## AGFG1 (ArfGAP with FG repeats 1) in Macaca fascicularis

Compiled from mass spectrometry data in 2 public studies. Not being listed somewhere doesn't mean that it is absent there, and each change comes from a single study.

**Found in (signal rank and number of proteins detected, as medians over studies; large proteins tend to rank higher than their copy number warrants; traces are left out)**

- cerebral cortex  #2000 of 5300 (1 study)
- spinal cord  #2400 of 5200 (1 study)

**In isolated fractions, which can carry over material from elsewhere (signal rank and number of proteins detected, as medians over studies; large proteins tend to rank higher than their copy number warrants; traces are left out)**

- cerebral cortex, synaptosomes  #1100 of 7900 (1 study)